Immp1l (Mitochondrial inner membrane protease subunit 1) in Mus musculus

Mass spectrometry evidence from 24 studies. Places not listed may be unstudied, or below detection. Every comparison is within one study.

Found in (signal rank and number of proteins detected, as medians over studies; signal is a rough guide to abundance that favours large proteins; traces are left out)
sperm [#1400 of 4200 (3 studies, 290 to 2600)]
MIN6 cells [#2100 of 8300 (1 study)]
heart left ventricle [#2400 of 5000 (1 study)]
pancreatic islets [#3500 of 8500 (2 studies, 3100 to 3900)]
brown adipose tissue [#3300 of 6000 (4 studies, 2700 to 4400)]
testis [#3900 of 8400 (1 study)]
liver [#4300 of 8300 (6 studies, 2300 to 5400)]
round spermatids [#4400 of 7000 (1 study)]

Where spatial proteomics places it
mitochondrion [liver]

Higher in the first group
Ssbp1 knockout vs control [ultrapure mitochondria isolated from hearts of 11-week-old mice]: 1.8× (n=5)
Ssbp1 knockout vs control [ultrapure mitochondria isolated from hearts of 17-week-old mice]: 2.5× (n=5)
IMT vs vehicle, both on a chow diet [liver tissue of adult male C57BL/6N mice on a chow diet]: 2.3× (n=3)
IMT vs vehicle, both on a chow diet [ultrapure mitochondria isolated from liver of adult male C57BL/6N mice on a chow diet]: 2.3× (n=3)
zygotene vs leptotene spermatocytes [sorted male germ cells from mouse testis]: 8.3× (n=3)
early diplotene vs late pachytene spermatocytes [sorted male germ cells from mouse testis]: 1.6× (n=3)
cold (5 °C) vs thermoneutral (30 °C), 3 weeks [subcutaneous white adipose tissue of male C57BL/6J mice]: 3.7× (n=5)

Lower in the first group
CGI-58 ASO vs control ASO, both on CDAHFD [liver of mice fed a choline-deficient, L-amino acid-defined, high-fat diet]: 1.8× (n=6)
hepatocyte-specific Atg7 knockout vs control [cytoplasmic fraction of livers from 3-month-old C57BL/6 mice]: 1.7×
4 weeks vs 1 week of age [spleen of C57BL/6J mice]: 1.6× (n=10)
NHWD870 (4 mg/kg, 3 weeks) vs untreated [testis of six-week-old male C57 mice]: 1.3× (n=3)